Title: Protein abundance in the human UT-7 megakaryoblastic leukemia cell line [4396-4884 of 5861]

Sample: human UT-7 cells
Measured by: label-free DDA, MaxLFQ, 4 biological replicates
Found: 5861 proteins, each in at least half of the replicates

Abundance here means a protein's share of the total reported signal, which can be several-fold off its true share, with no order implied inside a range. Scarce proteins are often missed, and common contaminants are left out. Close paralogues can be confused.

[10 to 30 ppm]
ABCB6 (ATP-binding cassette sub-family B member 6)
ACOT8 (Acyl-coenzyme A thioesterase 8)
AIF1 (Allograft inflammatory factor 1)
ALDH3A2 (Aldehyde dehydrogenase family 3 member A2)
AMMECR1 (Nuclear protein AMMECR1)
ANKRD13A (Ankyrin repeat domain-containing protein 13A)
ARFIP2 (Arfaptin-2)
ARL8A (ADP-ribosylation factor-like protein 8A)
ATE1 (Arginyl-tRNA--protein transferase 1)
BAG4 (BAG family molecular chaperone regulator 4)
BCL2L1 (Bcl-2-like protein 1)
BCL7C (B-cell CLL/lymphoma 7 protein family member C)
C1orf122 (Uncharacterized protein C1orf122)
C5orf22 (UPF0489 protein C5orf22)
CAMLG (Guided entry of tail-anchored proteins factor CAMLG)
CASP10 (Caspase-10)
CCDC97 (Coiled-coil domain-containing protein 97)
CD180 (CD180 antigen)
CETN2 (Centrin-2)
CHMP1B (Charged multivesicular body protein 1b)
CHRAC1 (Chromatin accessibility complex protein 1)
CIZ1 (Cip1-interacting zinc finger protein)
CLK1 (Dual specificity protein kinase CLK1)
CLN6 (Ceroid-lipofuscinosis neuronal protein 6)
COMMD3 (COMM domain-containing protein 3)
CTU2 (Cytoplasmic tRNA 2-thiolation protein 2)
CWF19L2 (CWF19-like protein 2)
DAPK3 (Death-associated protein kinase 3)
DMAC1 (Distal membrane-arm assembly complex protein 1)
DNAJC15 (DnaJ homolog subfamily C member 15)
DOP1B (Protein DOP1B)
DTNBP1 (Dysbindin)
ECSIT (Evolutionarily conserved signaling intermediate in Toll pathway, mitochondrial)
EP300 (Histone acetyltransferase p300)
GALNT7 (N-acetylgalactosaminyltransferase 7)
GLMP (Glycosylated lysosomal membrane protein)
GMIP (GEM-interacting protein)
GOLM2 (Protein GOLM2)
GSDME (Gasdermin-E)
GUF1 (Translation factor GUF1, mitochondrial)
HAUS4 (HAUS augmin-like complex subunit 4)
HAUS8 (HAUS augmin-like complex subunit 8)
HDAC3 (Histone deacetylase 3)
HEMGN (Hemogen)
HINT3 (Adenosine 5'-monophosphoramidase HINT3)
HLA-C (HLA class I histocompatibility antigen, C alpha chain)
IL1RAP (Interleukin-1 receptor accessory protein)
INTS8 (Integrator complex subunit 8)
IQCB1 (IQ calmodulin-binding motif-containing protein 1)
ITM2A (Integral membrane protein 2A)
IVNS1ABP (Influenza virus NS1A-binding protein)
KCNK6 (Potassium channel subfamily K member 6)
KLC2 (Kinesin light chain 2)
KNL1 (Outer kinetochore KNL1 complex subunit KNL1)
KNSTRN (Small kinetochore-associated protein)
LXN (Latexin)
MAGI1 (Membrane-associated guanylate kinase, WW and PDZ domain-containing protein 1)
MAP3K4 (Mitogen-activated protein kinase kinase kinase 4)
MKKS (Alternative protein MKKS)
MLST8 (Target of rapamycin complex subunit LST8)
MPHOSPH8 (M-phase phosphoprotein 8)
MRPL41 (Large ribosomal subunit protein mL41)
MRPL55 (Large ribosomal subunit protein mL55)
MRPS14 (Small ribosomal subunit protein uS14m)
MT2A/MT1G (Metallothionein-2)
MYADM (Myeloid-associated differentiation marker)
MYH7B (Myosin-7B)
NAF1 (H/ACA ribonucleoprotein complex non-core subunit NAF1)
NDUFA3 (NADH dehydrogenase [ubiquinone] 1 alpha subcomplex subunit 3)
NDUFAF6 (NADH dehydrogenase (ubiquinone) complex I, assembly factor 6)
NFIC (Nuclear factor 1 C-type)
NOTCH2 (Neurogenic locus notch homolog protein 2)
NRM (Nurim)
NTRK1 (High affinity nerve growth factor receptor)
ORMDL1 (ORM1-like protein 1)
PACS1 (Phosphofurin acidic cluster sorting protein 1)
PI4K2A (Phosphatidylinositol 4-kinase type 2-alpha)
PIK3CB (Phosphatidylinositol 4,5-bisphosphate 3-kinase catalytic subunit beta isoform)
PRKRIP1 (PRKR-interacting protein 1)
PRXL2B (Prostamide/prostaglandin F synthase)
PTEN (Phosphatidylinositol 3,4,5-trisphosphate 3-phosphatase and dual-specificity protein phosphatase PTEN)
PXK (PX domain-containing protein kinase-like protein)
RALGAPA2 (Ral GTPase-activating protein subunit alpha-2)
RB1CC1 (RB1-inducible coiled-coil protein 1)
RCHY1 (RING finger and CHY zinc finger domain-containing protein 1)
RCOR3 (REST corepressor 3)
RECQL4 (ATP-dependent DNA helicase Q4)
RNASEL (2-5A-dependent ribonuclease)
ROBO2 (Roundabout homolog 2)
SGPP1 (Sphingosine-1-phosphate phosphatase 1)
SLAIN2 (SLAIN motif-containing protein 2)
SLAMF1 (Signaling lymphocytic activation molecule)
SNRNP48 (U11/U12 small nuclear ribonucleoprotein 48 kDa protein)
SS18 (Protein SSXT)
SYNJ2 (Synaptojanin-2)
TAF10 (Transcription initiation factor TFIID subunit 10)
TMEM131 (Transmembrane protein 131)
TMEM161A (Transmembrane protein 161A)
TMF1 (TATA element modulatory factor)
TMUB1 (Transmembrane and ubiquitin-like domain-containing protein 1)
TNIK (TRAF2 and NCK-interacting protein kinase)
TOLLIP (Toll-interacting protein)
TRAPPC10 (Trafficking protein particle complex subunit 10)
TRAPPC6B (Trafficking protein particle complex subunit 6B)
TRAPPC9 (Trafficking protein particle complex subunit 9)
TRIM58 (E3 ubiquitin-protein ligase TRIM58)
TRMT13 (tRNA:m(4)X modification enzyme TRM13 homolog)
UCKL1 (Uridine-cytidine kinase-like 1)
VPS8 (Vacuolar protein sorting-associated protein 8 homolog)
VRK2 (Serine/threonine-protein kinase VRK2)
VRK3 (Serine/threonine-protein kinase VRK3)
WDR89 (WD repeat-containing protein 89)
ZC3H7B (Zinc finger CCCH domain-containing protein 7B)
ZCCHC17 (Zinc finger CCHC domain-containing protein 17)
ZFPM1 (Zinc finger protein ZFPM1)
ZNF430 (Zinc finger protein 430)
ZNF521 (Zinc finger protein 521)
ZNF800 (Zinc finger protein 800)

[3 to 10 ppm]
ABHD17B (Alpha/beta hydrolase domain-containing protein 17B)
ACADS (Short-chain specific acyl-CoA dehydrogenase, mitochondrial)
ACP3 (Prostatic acid phosphatase)
ACTR5 (Actin-related protein 5)
AFF1 (AF4/FMR2 family member 1)
AGO1 (Protein argonaute-1)
AGO3 (Protein argonaute-3)
AKAP11 (A-kinase anchor protein 11)
AKT2 (RAC-beta serine/threonine-protein kinase)
ALG11 (GDP-Man:Man(3)GlcNAc(2)-PP-Dol alpha-1,2-mannosyltransferase)
ALG13 (UDP-N-acetylglucosamine transferase subunit ALG13)
ALG3 (Dol-P-Man:Man(5)GlcNAc(2)-PP-Dol alpha-1,3-mannosyltransferase)
ALG6 (Dolichyl pyrophosphate Man9GlcNAc2 alpha-1,3-glucosyltransferase)
ALG9 (Alpha-1,2-mannosyltransferase ALG9)
ALKBH7 (Alpha-ketoglutarate-dependent dioxygenase alkB homolog 7, mitochondrial)
ANAPC10 (Anaphase-promoting complex subunit 10)
ANKZF1 (tRNA endonuclease ANKZF1)
ANXA3 (Annexin A3)
AP1G2 (AP-1 complex subunit gamma-like 2)
AP1S1 (AP-1 complex subunit sigma-1A)
APOO (MICOS complex subunit MIC26)
ARHGEF10 (Rho guanine nucleotide exchange factor 10)
ARK2N (Protein ARK2N)
ASB6 (Ankyrin repeat and SOCS box protein 6)
ATAD2B (ATPase family AAA domain-containing protein 2B)
ATF2 (Cyclic AMP-dependent transcription factor ATF-2)
ATF7IP (Activating transcription factor 7-interacting protein 1)
ATP11B (Phospholipid-transporting ATPase IF)
ATXN7L3B (Ataxin-7-like protein 3B)
AVL9 (Late secretory pathway protein AVL9 homolog)
BCKDK (Branched-chain alpha-ketoacid dehydrogenase kinase)
BCL10 (B-cell lymphoma/leukemia 10)
BET1 (BET1 homolog)
BLOC1S2 (Biogenesis of lysosome-related organelles complex 1 subunit 2)
BOLA3 (BolA-like protein 3)
BORCS6 (BLOC-1-related complex subunit 6)
BORCS7 (BLOC-1-related complex subunit 7)
BRAF (Serine/threonine-protein kinase B-raf)
BRD9 (Bromodomain-containing protein 9)
BRMS1 (Breast cancer metastasis-suppressor 1)
BST1 (ADP-ribosyl cyclase/cyclic ADP-ribose hydrolase 2)
C19orf47 (Uncharacterized protein C19orf47)
C1orf174 (UPF0688 protein C1orf174)
CAPN12 (Calpain-12)
CBX8 (Chromobox protein homolog 8)
CCDC88B (Coiled-coil domain-containing protein 88B)
CCNDBP1 (Cyclin-D1-binding protein 1)
CCNL2 (Cyclin-L2)
CD68 (Macrosialin)
CDC26 (Anaphase-promoting complex subunit CDC26)
CDC34 (Ubiquitin-conjugating enzyme E2 R1)
CDIPT (CDP-diacylglycerol--inositol 3-phosphatidyltransferase)
CDK5RAP2 (CDK5 regulatory subunit-associated protein 2)
CDS2 (Phosphatidate cytidylyltransferase 2)
CENPU (Centromere protein U)
CEP135 (Centrosomal protein of 135 kDa)
CIAO2A (Cytosolic iron-sulfur assembly component 2A)
CIR1 (Corepressor interacting with RBPJ 1)
CKAP2L (Cytoskeleton-associated protein 2-like)
CLASRP (CLK4-associating serine/arginine rich protein)
CLC (Galectin-10)
CLCN7 (H(+)/Cl(-) exchange transporter 7)
CMC2 (COX assembly mitochondrial protein 2 homolog)
CNNM3 (Metal transporter CNNM3)
CNOT6L (CCR4-NOT transcription complex subunit 6-like)
COG3 (Conserved oligomeric Golgi complex subunit 3)
COG8 (Conserved oligomeric Golgi complex subunit 8)
COQ3 (Ubiquinone biosynthesis O-methyltransferase, mitochondrial)
COQ7 (NADPH-dependent 3-demethoxyubiquinone 3-hydroxylase, mitochondrial)
CRCP (DNA-directed RNA polymerase III subunit RPC9)
CSNK1G2 (Casein kinase I isoform gamma-2)
CSPP1 (Centrosome and spindle pole-associated protein 1)
CUEDC2 (CUE domain-containing protein 2)
CYP20A1 (Cytochrome P450 20A1)
DAGLB (Diacylglycerol lipase-beta)
DCP1B (mRNA-decapping enzyme 1B)
DCP2 (m7GpppN-mRNA hydrolase)
DDA1 (DET1- and DDB1-associated protein 1)
DDX11 (ATP-dependent DNA helicase DDX11)
DDX28 (Probable ATP-dependent RNA helicase DDX28)
DGCR8 (Microprocessor complex subunit DGCR8)
DHDDS (Dehydrodolichyl diphosphate synthase complex subunit DHDDS)
DLGAP4 (Disks large-associated protein 4)
DMD (Dystrophin)
DPCD (Protein DPCD)
DSCC1 (Sister chromatid cohesion protein DCC1)
DTX3L (E3 ubiquitin-protein ligase DTX3L)
ECE2 (Endothelin-converting enzyme 2)
EEPD1 (Endonuclease/exonuclease/phosphatase family domain-containing protein 1)
EFR3A (Protein EFR3 homolog A)
EIPR1 (EARP and GARP complex-interacting protein 1)
ELP4 (Elongator complex protein 4)
ELP5 (Elongator complex protein 5)
ENO3 (Beta-enolase)
ERAL1 (GTPase Era, mitochondrial)
ERCC1 (DNA excision repair protein ERCC-1)
ERCC4 (DNA repair endonuclease XPF)
ERLEC1 (Endoplasmic reticulum lectin 1)
ERMAP (Erythroid membrane-associated protein)
EXD2 (Exonuclease 3'-5' domain-containing protein 2)
EXTL2 (Exostosin-like 2)
FAM118A (Protein FAM118A)
FAM118B (Protein FAM118B)
FAM234A (Protein FAM234A)
FASTKD1 (FAST kinase domain-containing protein 1, mitochondrial)
FBN2 (Fibrillin-2)
FBXL12 (F-box/LRR-repeat protein 12)
FLCN (Folliculin)
FNDC3A (Fibronectin type-III domain-containing protein 3A)
FOXP1 (Forkhead box protein P1)
FPGS (Folylpolyglutamate synthase, mitochondrial)
FRY (Protein furry homolog)
GCAT (2-amino-3-ketobutyrate coenzyme A ligase, mitochondrial)
GCOM1 (DNA-directed RNA polymerase II subunit GRINL1A)
GCSH (Glycine cleavage system H protein, mitochondrial)
GDPD1 (Lysophospholipase D GDPD1)
GEMIN6 (Gem-associated protein 6)
GFM2 (Ribosome-releasing factor 2, mitochondrial)
GGT1 (Glutathione hydrolase 1 proenzyme)
GHITM (Growth hormone-inducible transmembrane protein)
GINS1 (DNA replication complex GINS protein PSF1)
GINS2 (DNA replication complex GINS protein PSF2)
GLE1 (mRNA export factor GLE1)
GOLGA7 (Golgin subfamily A member 7)
GPATCH11 (G patch domain-containing protein 11)
GSTM2 (Glutathione S-transferase Mu 2)
GTF2H4 (General transcription factor IIH subunit 4)
GTSE1 (G2 and S phase-expressed protein 1)
HAUS3 (HAUS augmin-like complex subunit 3)
HIBADH (3-hydroxyisobutyrate dehydrogenase, mitochondrial)
HIGD2A (HIG1 domain family member 2A, mitochondrial)
HIRA (Protein HIRA)
HLA-E (HLA class I histocompatibility antigen, alpha chain E)
HPS6 (BLOC-2 complex member HPS6)
HSH2D (Hematopoietic SH2 domain-containing protein)
HSPG2 (Basement membrane-specific heparan sulfate proteoglycan core protein)
HTT (Huntingtin)
ICAM1 (Intercellular adhesion molecule 1)
IFIH1 (Interferon-induced helicase C domain-containing protein 1)
IFT27 (Intraflagellar transport protein 27 homolog)
IGF2R (Cation-independent mannose-6-phosphate receptor)
IGFBP7 (Insulin-like growth factor-binding protein 7)
IPO13 (Importin-13)
ITPK1 (Inositol-tetrakisphosphate 1-kinase)
ITSN1 (Intersectin-1)
JUND (Transcription factor JunD)
KAT2A (Histone acetyltransferase KAT2A)
KATNB1 (Katanin p80 WD40 repeat-containing subunit B1)
KCTD15 (BTB/POZ domain-containing protein KCTD15)
KCTD5 (BTB/POZ domain-containing protein KCTD5)
KDM4A (Lysine-specific demethylase 4A)
KIDINS220 (Kinase D-interacting substrate of 220 kDa)
KIF13A (Kinesin-like protein KIF13A)
KLF1 (Krueppel-like factor 1)
KLHDC4 (Kelch domain-containing protein 4)
KMT2B (Histone-lysine N-methyltransferase 2B)
KSR1 (Kinase suppressor of Ras 1)
L3MBTL3 (Lethal(3)malignant brain tumor-like protein 3)
LAPTM5 (Lysosomal-associated transmembrane protein 5)
LARS2 (Leucine--tRNA ligase, mitochondrial)
LATS1 (Serine/threonine-protein kinase LATS1)
LDLR (Low-density lipoprotein receptor)
LMF2 (Lipase maturation factor 2)
LPXN (Leupaxin)
MACROH2A2 (Core histone macro-H2A.2)
MAPK8/MAPK10 (Mitogen-activated protein kinase 8)
MBD4 (Methyl-CpG-binding domain protein 4)
MBIP (MAP3K12-binding inhibitory protein 1)
MCAT (Malonyl-CoA-acyl carrier protein transacylase, mitochondrial)
MCRS1 (Microspherule protein 1)
MED10 (Mediator of RNA polymerase II transcription subunit 10)
MED18 (Mediator of RNA polymerase II transcription subunit 18)
MED25 (Mediator of RNA polymerase II transcription subunit 25)
MED28 (Mediator of RNA polymerase II transcription subunit 28)
MED6 (Mediator of RNA polymerase II transcription subunit 6)
MEN1 (Menin)
METTL2B/METTL2A (tRNA N(3)-cytidine methyltransferase METTL2B)
MICAL1 ([F-actin]-monooxygenase MICAL1)
MICAL3 ([F-actin]-monooxygenase MICAL3)
MICU1 (Calcium uptake protein 1, mitochondrial)
MIS18BP1 (Mis18-binding protein 1)
MLF2 (Myeloid leukemia factor 2)
MOSPD2 (Motile sperm domain-containing protein 2)
MPHOSPH6 (M-phase phosphoprotein 6)
MPP7 (MAGUK p55 subfamily member 7)
MPRIP (Myosin phosphatase Rho-interacting protein)
MRPL22 (Large ribosomal subunit protein uL22m)
MRPL34 (Large ribosomal subunit protein bL34m)
MRPS17 (Small ribosomal subunit protein uS17m)
MSRA (Mitochondrial peptide methionine sulfoxide reductase)
MT-ND4 (NADH-ubiquinone oxidoreductase chain 4)
MT-ND5 (NADH-ubiquinone oxidoreductase chain 5)
MTHFS (5-formyltetrahydrofolate cyclo-ligase)
MYL6B (Myosin light chain 6B)
NAA16 (N-alpha-acetyltransferase 16, NatA auxiliary subunit)
NADK (NAD kinase)
NAGPA (N-acetylglucosamine-1-phosphodiester alpha-N-acetylglucosaminidase)
NCOA7 (Nuclear receptor coactivator 7)
NDUFAF7 (Protein arginine methyltransferase NDUFAF7, mitochondrial)
NEPRO (Nucleolus and neural progenitor protein)
NEU1 (Sialidase-1)
NF2 (Merlin)
NFATC2IP (NFATC2-interacting protein)
NFRKB (Nuclear factor related to kappa-B-binding protein)
NFX1 (Transcriptional repressor NF-X1)
NFXL1 (NF-X1-type zinc finger protein NFXL1)
NHERF2 (Na(+)/H(+) exchange regulatory cofactor NHE-RF2)
NKAP (NF-kappa-B-activating protein)
NME4 (Nucleoside diphosphate kinase, mitochondrial)
NR2C2AP (Nuclear receptor 2C2-associated protein)
NRAS (GTPase NRas)
NRROS (Transforming growth factor beta activator LRRC33)
NSMAF (Protein FAN)
NT5DC2 (5'-nucleotidase domain-containing protein 2)
NUDT15 (Nucleotide triphosphate diphosphatase NUDT15)
NXT2 (NTF2-related export protein 2)
ORC1 (Origin recognition complex subunit 1)
OSBPL11 (Oxysterol-binding protein-related protein 11)
OSBPL1A (Oxysterol-binding protein-related protein 1)
OTUD7B (OTU domain-containing protein 7B)
PAG1 (Phosphoprotein associated with glycosphingolipid-enriched microdomains 1)
PANK2 (Pantothenate kinase 2, mitochondrial)
PAPOLG (Poly(A) polymerase gamma)
PDE6D (Retinal rod rhodopsin-sensitive cGMP 3',5'-cyclic phosphodiesterase subunit delta)
PEX5 (Peroxisomal targeting signal 1 receptor)
PFKFB2 (6-phosphofructo-2-kinase/fructose-2,6-bisphosphatase 2)
PHC2 (Polyhomeotic-like protein 2)
PHF10 (PHD finger protein 10)
PHF2 (Lysine-specific demethylase PHF2)
PHF20L1 (PHD finger protein 20-like protein 1)
PIBF1 (Progesterone-induced-blocking factor 1)
PIGG (GPI ethanolamine phosphate transferase 2, catalytic subunit)
PIGU (GPI-anchor transamidase component PIGU)
PIP4K2B (Phosphatidylinositol 5-phosphate 4-kinase type-2 beta)
PLEKHF1 (Pleckstrin homology domain-containing family F member 1)
PLEKHM2 (Pleckstrin homology domain-containing family M member 2)
PLSCR1 (Phospholipid scramblase 1)
PLVAP (Plasmalemma vesicle-associated protein)
PMF1 (Polyamine-modulated factor 1)
PMS2 (Mismatch repair endonuclease PMS2)
POGK (Pogo transposable element with KRAB domain)
POLR2L (DNA-directed RNA polymerases I, II, and III subunit RPABC5)
POLR2M (DNA-directed RNA polymerase II subunit GRINL1A, isoforms 4/5)
POLR3F (DNA-directed RNA polymerase III subunit RPC6)
PRMT7 (Protein arginine N-methyltransferase 7)
PRORP (Mitochondrial ribonuclease P catalytic subunit)
PROS1 (Vitamin K-dependent protein S)
PSD4 (PH and SEC7 domain-containing protein 4)
PSMG3 (Proteasome assembly chaperone 3)
PTGR2 (Prostaglandin reductase 2)
PTK2 (Focal adhesion kinase 1)
PTPRE (Receptor-type tyrosine-protein phosphatase epsilon)
RAB31 (Ras-related protein Rab-31)
RAB38 (Ras-related protein Rab-38)
RAD51 (DNA repair protein RAD51 homolog 1)
RBM45 (RNA-binding protein 45)
RBMX2 (RNA-binding motif protein, X-linked 2)
RCN1 (Reticulocalbin-1)
RCN3 (Reticulocalbin-3)
RIDA (2-iminobutanoate/2-iminopropanoate deaminase)
RNF10 (E3 ubiquitin-protein ligase RNF10)
RNF169 (E3 ubiquitin-protein ligase RNF169)
RNF220 (E3 ubiquitin-protein ligase RNF220)
RNF5 (E3 ubiquitin-protein ligase RNF5)
RP9 (Retinitis pigmentosa 9 protein)
RPAP2 (Putative RNA polymerase II subunit B1 CTD phosphatase RPAP2)
RPS19BP1 (Active regulator of SIRT1)
RPS6KB2 (Ribosomal protein S6 kinase beta-2)
RRAS (Ras-related protein R-Ras)
RRP36 (Ribosomal RNA processing protein 36 homolog)
RUNX2 (Runt-related transcription factor 2)
S100A13 (Protein S100-A13)
SAMD4B (Protein Smaug homolog 2)
SEMA7A (Semaphorin-7A)
SENP1 (Sentrin-specific protease 1)
SEPTIN3 (Neuronal-specific septin-3)
SERINC1 (Serine incorporator 1)
SETD2 (Histone-lysine N-methyltransferase SETD2)
SFXN4 (Sideroflexin-4)
SGF29 (SAGA-associated factor 29)
SH3BP5L (SH3 domain-binding protein 5-like)
SHPK (Sedoheptulokinase)
SIRT5 (NAD-dependent protein deacylase sirtuin-5, mitochondrial)
SLC1A4 (Neutral amino acid transporter A)
SLC25A15 (Mitochondrial ornithine transporter 1)
SLC25A32 (Solute carrier family 25 member 32)
SLC30A7 (Zinc transporter 7)
SLC35E1 (Solute carrier family 35 member E1)
SLC38A5 (Sodium-coupled neutral amino acid transporter 5)
SLC39A3 (Zinc transporter ZIP3)
SLC5A6 (Sodium-dependent multivitamin transporter)
SLCO4A1 (Solute carrier organic anion transporter family member 4A1)
SMAD5 (Mothers against decapentaplegic homolog 5)
SMYD3 (Histone-lysine N-methyltransferase SMYD3)
SPATS2 (Spermatogenesis-associated serine-rich protein 2)
SPINDOC (Spindlin interactor and repressor of chromatin-binding protein)
STAM2 (Signal transducing adapter molecule 2)
STK11IP (Serine/threonine-protein kinase 11-interacting protein)
STK25 (Serine/threonine-protein kinase 25)
SYVN1 (E3 ubiquitin-protein ligase synoviolin)
TAF7 (Transcription initiation factor TFIID subunit 7)
TAF8 (Transcription initiation factor TFIID subunit 8)
TAF9 (Transcription initiation factor TFIID subunit 9)
TBC1D10A (TBC1 domain family member 10A)
TBP/TBPL2 (TATA-box-binding protein)
TCF4 (Transcription factor 4)
TDRD3 (Tudor domain-containing protein 3)
TFAP4 (Transcription factor AP-4)
THAP12 (52 kDa repressor of the inhibitor of the protein kinase)
THEM6 (Protein THEM6)
TIPIN (TIMELESS-interacting protein)
TJAP1 (Tight junction-associated protein 1)
TMBIM1 (Protein lifeguard 3)
TMEM245 (Transmembrane protein 245)
TMEM38B (Trimeric intracellular cation channel type B)
TMEM69 (Transmembrane protein 69)
TMEM87A (Transmembrane protein 87A)
TMT1A (Thiol S-methyltransferase TMT1A)
TOM1 (Target of Myb1 membrane trafficking protein)
TOP3A (DNA topoisomerase 3-alpha)
TPSAB1/TPSB2 (Tryptase alpha/beta-1)
TRAF5 (TNF receptor-associated factor 5)
TRAF6 (TNF receptor-associated factor 6)
TRAPPC12 (Trafficking protein particle complex subunit 12)
TRAPPC13 (Trafficking protein particle complex subunit 13)
TRAPPC2L (Trafficking protein particle complex subunit 2-like protein)
TRIM32 (E3 ubiquitin-protein ligase TRIM32)
TRNAU1AP (tRNA selenocysteine 1-associated protein 1)
TRUB1 (Pseudouridylate synthase TRUB1)
TRUB2 (Pseudouridylate synthase TRUB2, mitochondrial)
TSPAN4 (Tetraspanin-4)
TSSC4 (U5 small nuclear ribonucleoprotein TSSC4)
TTC19 (Tetratricopeptide repeat protein 19, mitochondrial)
TTC5 (Tetratricopeptide repeat protein 5)
TUT4 (Terminal uridylyltransferase 4)
TXNRD2 (Thioredoxin reductase 2, mitochondrial)
TYW1/TYW1B (S-adenosyl-L-methionine-dependent tRNA 4-demethylwyosine synthase TYW1)
UBA7 (Ubiquitin-like modifier-activating enzyme 7)
UBE2F (NEDD8-conjugating enzyme UBE2F)
UBIAD1 (UbiA prenyltransferase domain-containing protein 1)
UIMC1 (BRCA1-A complex subunit RAP80)
UNG (Uracil-DNA glycosylase)
UVRAG (UV radiation resistance-associated gene protein)
VARS2 (Valine--tRNA ligase, mitochondrial)
VEZF1 (Vascular endothelial zinc finger 1)
VMA22 (Vacuolar ATPase assembly protein VMA22)
VPS37A (Vacuolar protein sorting-associated protein 37A)
VPS41 (Vacuolar protein sorting-associated protein 41 homolog)
VTI1A (Vesicle transport through interaction with t-SNAREs homolog 1A)
WBP4 (WW domain-binding protein 4)
WDCP (WD repeat and coiled-coil-containing protein)
WDFY4 (WD repeat- and FYVE domain-containing protein 4)
WDR13 (WD repeat-containing protein 13)
WDR6 (tRNA (34-2'-O)-methyltransferase regulator WDR6)
WDR83 (WD repeat domain-containing protein 83)
XIAP (E3 ubiquitin-protein ligase XIAP)
ZCCHC9 (Zinc finger CCHC domain-containing protein 9)
ZDHHC5 (Palmitoyltransferase ZDHHC5)
ZFC3H1 (Zinc finger C3H1 domain-containing protein)
ZFPL1 (Zinc finger protein-like 1)
ZHX1 (Zinc fingers and homeoboxes protein 1)
ZMYND11 (Zinc finger MYND domain-containing protein 11)
ZNF318 (Zinc finger protein 318)
ZNF346 (Zinc finger protein 346)
ZNF644 (Zinc finger protein 644)
ZNF687 (Zinc finger protein 687)
ZNF761 (Zinc finger protein 761)
ZNF768 (Zinc finger protein 768)
ZNF93 (Zinc finger protein 93)
ZNHIT3 (Zinc finger HIT domain-containing protein 3)
ZWILCH (Protein zwilch homolog)